# Palmitoylcholine

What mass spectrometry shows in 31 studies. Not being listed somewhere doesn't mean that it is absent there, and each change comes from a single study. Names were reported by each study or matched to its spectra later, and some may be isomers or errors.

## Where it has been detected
  blood plasma (Homo sapiens)	10 studies
  cecal contents (Mus musculus)	3 studies
  blood serum (Homo sapiens)	2 studies
  blood plasma (Mus musculus)	2 studies
  blood serum (Mus musculus)	2 studies
  right ventricle (Rattus norvegicus)	2 studies
  MDCK cells (Canis lupus familiaris)	1 study
  blood serum (Homo sapiens with Plasmodium falciparum)	1 study
  liver (Homo sapiens)	1 study
  cerebrospinal fluid (Homo sapiens)	1 study
  feces (Homo sapiens)	1 study
  fallopian tube epithelial cells (Homo sapiens)	1 study
  ovarian cancer cells (Homo sapiens)	1 study
  cecal contents (Mus musculus with Clostridioides difficile)	1 study
  feces (Mus musculus)	1 study
  cecum (Mus musculus with Escherichia coli)	1 study
  cecum (Mus musculus)	1 study
  cultured kidney cells (Mus musculus)	1 study
  heart (Mus musculus)	1 study
  colon mucosa (Mus musculus)	1 study
  stomach contents (Mus musculus)	1 study
  proximal small intestine contents (Mus musculus)	1 study
  mid small intestine contents (Mus musculus)	1 study
  distal small intestine contents (Mus musculus)	1 study
  colon contents (Mus musculus)	1 study
  bronchoalveolar lavage fluid (Mus musculus)	1 study
  hippocampus (Rattus norvegicus)	1 study
  blood plasma (Rattus norvegicus)	1 study
  feces (microbial community with Homo sapiens)	1 study

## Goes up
  low-dose glucagon infusion 4 h vs before infusion [blood plasma of healthy adults with overweight or obesity]: 1.8× (n=11)
  30 h after C. difficile challenge vs before challenge [cecal content of cefoperazone-treated adult C57BL/6 mice]: 2.5× (n=7)

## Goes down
  obesity without neuropathy vs lean controls [blood plasma of obese adults vs blood plasma of lean adults without neuropathy]: 3.4× (n=43)
  obese with neuropathy vs lean controls [blood plasma of obese adults vs blood plasma of lean adults without neuropathy]: 2.4× (n=43)
  restraint stress (collected immediately) vs naive [caecal contents of adult male conventional C57BL/6J mice]: 2.7× (n=7)
  restraint stress (collected 45 min later) vs naive [caecal contents of adult male conventional C57BL/6J mice]: 2.5× (n=7)
  restraint stress (collected 45 min later) vs naive [caecal contents of adult male colonized germ-free C57BL/6J mice]: 1.5× (n=7)